# Arabidopsis thaliana At5g45490 (Probable disease resistance protein At5g45490)

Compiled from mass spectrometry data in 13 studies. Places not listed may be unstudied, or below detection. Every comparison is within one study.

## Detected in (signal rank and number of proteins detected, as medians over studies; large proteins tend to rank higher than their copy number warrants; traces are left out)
whole plant	rank 1700 of 8400 (2 studies, 570 to 2800)
root	rank 3300 of 7100 (4 studies, 2000 to 4400)
seedling	rank 3000 of 5400 (4 studies, 1700 to 4500)

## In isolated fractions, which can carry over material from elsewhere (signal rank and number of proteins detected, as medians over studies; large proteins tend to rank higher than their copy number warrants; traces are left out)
root, plasma membrane	rank 1300 of 4800 (1 study)

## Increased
150 mM NaCl for 2 days vs untreated, in Col-0, in seedlings of Arabidopsis thaliana Col-0: quantified only in Col-0 salt (n=3)
snap33-1 mutant vs wild type, in 12-day-old Arabidopsis thaliana seedlings: 2-fold (n=3)
nitrogen starvation vs control with nitrogen, in atg8 nine-gene mutant, in Arabidopsis thaliana plants: 6.1-fold (n=4)

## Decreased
24 h white light vs 0 h (etiolated), in whole seedlings of Arabidopsis thaliana Col-0 grown 3 days in the dark: 1.5-fold (n=3)
48 h white light vs 0 h (etiolated), in whole seedlings of Arabidopsis thaliana Col-0 grown 3 days in the dark: 2.1-fold (n=3)
72 h white light vs 0 h (etiolated), in whole seedlings of Arabidopsis thaliana Col-0 grown 3 days in the dark: 1.7-fold (n=3)
96 h white light vs 0 h (etiolated), in whole seedlings of Arabidopsis thaliana Col-0 grown 3 days in the dark: 2.1-fold (n=3)